**Mus musculus Ighv7-1 – Immunoglobulin heavy variable 7-1 [A0A075B5S2]**

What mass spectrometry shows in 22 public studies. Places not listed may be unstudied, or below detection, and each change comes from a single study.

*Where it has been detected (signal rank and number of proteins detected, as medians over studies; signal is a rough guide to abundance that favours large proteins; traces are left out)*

* blood serum  no. 170 of 660 (2 studies, 160 to 190)
* blood plasma  no. 160 of 390 (8 studies, middle half 150 to 210)
* bloodstream-form parasites (Trypanosoma brucei brucei with Mus musculus)  no. 960 of 5300 (1 study)
* blood plasma (Mus musculus with Candida albicans)  no. 310 of 450 (1 study)
* synovial fluid  no. 690 of 2000 (1 study)
* cerebrospinal fluid  no. 770 of 1500 (2 studies, 650 to 880)
* cecal submucosal edema  no. 1400 of 2100 (1 study)
* intestinal epithelial cells  no. 3700 of 7300 (1 study)
* spleen  no. 4500 of 8300 (1 study)
* adipose tissue  no. 4100 of 6500 (1 study)
* lung  no. 4300 of 6900 (2 studies, 2000 to 6700)
* liver  no. 5100 of 8700 (2 studies, 5000 to 5200)

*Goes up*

* adenine-induced chronic kidney disease vs control diet, both vehicle-treated, in tibial cortical bone of adult male C57BL/6JCrl mice with bone marrow removed: 2.3-fold (n=5)
* cerulein-induced acute pancreatitis vs sham, in pancreas of mice: 2.5-fold (n=6)
* 8 weeks vs 4 weeks of age, in spleen of C57BL/6J mice: 1.6-fold (n=10)

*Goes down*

* Candida albicans infection vs naive, in wild-type mice, in blood plasma of C57BL/6J wild-type mice: 1.7-fold (n=6)
* yeast infection (72 h) vs naive, in wild-type mice, in blood plasma of 8-week-old C57BL/6J wild-type mice: 1.6-fold (n=6)
* 5 days after Trypanosoma brucei brucei infection vs before infection, in control Black mice, in blood plasma of C57BL/6 (Black) mice: 5.2-fold (n=4)